**Mus musculus Cd99l2 – CD99 antigen-like protein 2 [Q8BIF0]**

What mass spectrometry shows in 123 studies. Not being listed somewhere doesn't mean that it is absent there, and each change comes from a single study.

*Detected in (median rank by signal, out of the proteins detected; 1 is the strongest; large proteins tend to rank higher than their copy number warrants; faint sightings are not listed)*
cerebrospinal fluid: #500 of 1900 (4 studies, 260 to 740)
hypothalamus: #1400 of 6300 (5 studies, 58 to 1900)
cortex: #2000 of 6700 (1 study)
quadriceps muscle: #1400 of 3100 (1 study)
mixed forebrain culture: #1500 of 3300 (1 study)
cerebral cortex: #2100 of 5300 (8 studies, middle half 1600 to 2400)
spinal cord stem cell cultures: #2600 of 7700 (1 study)
cerebellum: #2000 of 4400 (4 studies, 1600 to 4600)
hippocampus: #2400 of 5200 (15 studies, middle half 1900 to 2900)
cortico-hippocampal neurons: #2000 of 3800 (1 study)
cortical neurons: #2900 of 6900 (3 studies, 1400 to 4600)
hippocampal neurons: #3000 of 7300 (2 studies, 1600 to 4500)
brain: #2800 of 5800 (21 studies, middle half 2100 to 3700)
striatum: #2800 of 5700 (5 studies, 2000 to 4400)
spinal cord: #2800 of 5300 (2 studies, 1700 to 3800)
ovary: #3400 of 7900 (1 study)
muscle: #2300 of 3500 (1 study)
gonadal white adipocytes: #3600 of 7600 (1 study)
cardiac outflow tract: #3200 of 6200 (1 study)
corpus callosum: #3000 of 5100 (2 studies, 2000 to 3900)
pancreatic cancer cells: #3500 of 7100 (1 study)
right ventricle: #2900 of 4900 (1 study)
prefrontal cortex: #3300 of 6200 (1 study)
C2C12 myotubes: #3100 of 5300 (2 studies, 1600 to 4500)
thalamus: #4000 of 8800 (1 study)
aorta: #3000 of 4800 (1 study)
gastrocnemius muscle: #2800 of 4100 (3 studies, 1100 to 3300)
left ventricle: #3200 of 5200 (2 studies, 2800 to 3600)
heart: #3100 of 4800 (4 studies, 1900 to 3300)
brown adipose tissue: #3500 of 6000 (3 studies, 3000 to 3700)
epididymal white adipose tissue: #3800 of 6700 (2 studies, 3600 to 4100)
liver: #4000 of 6500 (7 studies, 1700 to 5700)
kidney: #4300 of 7300 (2 studies, 4000 to 4600)
embryonic fibroblasts: #4500 of 7900 (4 studies, 4000 to 5100)
kidney tubules: #4000 of 6100 (2 studies, 3900 to 4200)
neural progenitor cells: #4200 of 6300 (1 study)
podocytes: #4700 of 7400 (1 study)
liver sinusoidal endothelial cells: #4500 of 6500 (1 study)
Th2 cells: #5000 of 7200 (1 study)
glomeruli: #5800 of 9700 (1 study)
BV-2 cells: #5700 of 8100 (1 study)
dorsal root ganglion: #6000 of 8800 (2 studies, 5300 to 6600)

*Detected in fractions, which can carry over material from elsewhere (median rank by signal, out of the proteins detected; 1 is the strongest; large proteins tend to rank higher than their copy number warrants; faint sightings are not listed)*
pancreatic cancer cells, cell surface: #96 of 590 (1 study)
brain, peptide fraction (molecular weight cut-off filtrate): #100 of 630 (1 study)
pancreas, peptide fraction (molecular weight cut-off filtrate): #110 of 510 (1 study)
M1 myeloid leukemia cells, cell surface: #230 of 990 (1 study)
cortical neuron neurites, neurites: #740 of 4500 (1 study)
cortical neuron soma, soma: #1200 of 5800 (1 study)
brain and spinal cord, myelin: #1100 of 4400 (1 study)
gonadal white adipocytes, culture medium: #1500 of 6900 (1 study)
lung, nuclear extract: #2000 of 7400 (1 study)

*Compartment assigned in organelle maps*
plasma membrane: cortical neurons

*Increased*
trametinib plus nintedanib (3 days) vs untreated, in secreted proteins in concentrated culture supernatant of mouse 9091 pancreatic cancer cells: 1.6-fold (n=3)
trametinib plus nintedanib (7 days) vs untreated, in secreted proteins in concentrated culture supernatant of mouse 9091 pancreatic cancer cells: 3-fold (n=3)
high-fat diet-induced obesity vs chow-fed control, in inguinal white adipose tissue of adult male C57BL/6J mice: 2.2-fold (n=5)
IL-4 vs untreated, in cultured primary mouse mast cells: 1.6-fold (n=4)
IgE and IL-4 vs untreated, in cultured primary mouse mast cells: 1.8-fold (n=4)
postnatal day 5 vs day 2, in oocytes isolated from mouse ovaries: quantified only in P5 (n=6)
postnatal day 15 vs day 10, in oocytes isolated from mouse ovaries: 2.1-fold (n=6)
4 weeks vs 1 week of age, in spleen of C57BL/6J mice: 3.4-fold (n=10)
HDAC1 knockout vs wild type, under classical Th2 polarisation, in in vitro polarised CD4+ T cells from spleen and lymph nodes of mice: 1.4-fold (n=4)

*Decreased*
medium from Atg7 knockout adipocytes vs medium from wild type adipocytes, both on high-fat diet, in medium conditioned for 24 h by gonadal white adipose tissue adipocytes from high-fat-diet-fed mice: 3.1-fold (n=4)
IgE and IL-33 vs untreated, in cultured primary mouse mast cells: 1.6-fold (n=4)
24 h 2D culture of primary hepatocytes vs whole liver, in primary hepatocytes isolated from liver of adult male C57BL/6NTac mice and 2D-cultured vs liver of adult male C57BL/6NTac mice: quantified only in Liver (n=8)
pathogenic Th2 (TSLP + anti-GITR) vs classical Th2 polarisation, in HDAC1 knockout cells, in in vitro polarised CD4+ T cells from spleen and lymph nodes of mice: 1.5-fold (n=4)

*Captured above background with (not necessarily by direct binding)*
anti-IgLON5 antibody-induced IgLON5 cluster proximity labeling vs control IgG labeling, in primary hippocampal neurons from wild-type neonatal mice cultured to DIV12, biotinylated by antibody-guided proximity labeling: 26-fold (n=4)

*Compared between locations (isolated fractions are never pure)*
MoVes vs small EVs, in extracellular vesicles from mouse 4T1 breast cancer cells: 4-fold lower (n=3)
isolated brain endothelial cells vs full brain tissue, in Mus musculus: quantified only in Full brain (n=4)
dorsal spinal cord vs dorsal root ganglia, in Mus musculus: 1.8-fold higher (n=6)
kidney vs liver, ZT4, in Mus musculus nuclear extract: 2.4-fold higher (n=3)
kidney vs liver, ZT7, in Mus musculus nuclear extract: 1.6-fold higher (n=3)
lung vs liver, ZT7, in Mus musculus nuclear extract: 2.5-fold higher (n=3)
nucleus vs cytosol, in mouse neural stem cells: 2.4-fold higher (n=4)

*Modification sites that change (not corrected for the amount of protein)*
T82 O-GalNAc glycosylation (Q8BIF0): Galnt3 knockout vs wild type, in submandibular gland of six-month-old female mice: 1.5-fold lower (n=2)
T82 O-GalNAc glycosylation (Q8BIF0): Galnt3 knockout vs wild type, in submandibular gland of six-month-old male mice: 1.8-fold lower (n=2)